Putative cysteine-rich receptor-like protein kinase 9 (CRK9) in Arabidopsis thaliana [O65469]

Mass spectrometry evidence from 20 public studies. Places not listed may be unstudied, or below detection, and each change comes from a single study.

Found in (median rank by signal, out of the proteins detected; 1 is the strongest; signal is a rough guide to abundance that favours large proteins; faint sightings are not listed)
leaf; rank 890 of 3200 (5 studies, 700 to 2000)
rosette; rank 1900 of 3800 (3 studies, 1600 to 1900)
leaf epidermis; rank 1900 of 3700 (1 study)
leaf epidermis (Arabidopsis thaliana with Fusarium graminearum); rank 2400 of 3600 (1 study)
whole plant; rank 3900 of 6300 (3 studies, 880 to 5700)

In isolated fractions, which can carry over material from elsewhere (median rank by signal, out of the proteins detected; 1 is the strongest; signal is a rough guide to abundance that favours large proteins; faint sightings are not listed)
seedling, culture medium; rank 20 of 950 (2 studies, 8 to 32)
leaf apoplast, apoplastic fluid (Arabidopsis thaliana with Albugo candida); rank 65 of 2000 (1 study)
leaf, apoplastic fluid; rank 69 of 1300 (1 study)
leaf apoplast, apoplastic fluid (Arabidopsis thaliana with Albugo laibachii); rank 110 of 2000 (1 study)
leaf apoplast, apoplastic fluid; rank 120 of 1800 (1 study)

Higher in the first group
pNHP1 line vs wild type, in leaves of 28-day-old Arabidopsis thaliana plants: 3x (n=3)
pNHP2 line vs wild type, in leaves of 28-day-old Arabidopsis thaliana plants: 3.2x (n=3)
8 h high light vs normal light, in leaves of 5-week-old Arabidopsis thaliana Col-0 plants: 2.9x (n=4)
150 mM NaCl for 2 days vs untreated, in Col-0, in seedlings of Arabidopsis thaliana Col-0: 2.4x (n=3)
nitrogen starvation vs control with nitrogen, in atg5 knockout, in Arabidopsis thaliana plants: 1.8x (n=4)
nitrogen starvation vs control with nitrogen, in atg7 knockout, in Arabidopsis thaliana plants: 2x (n=4)

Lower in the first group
cold (5 °C, 7 days) at low light vs 20 °C at standard light, both with dexamethasone, in leaves of hydroponically grown Arabidopsis thaliana plants carrying dexamethasone-inducible HvCKX2 (DEX:CKX): 3.1x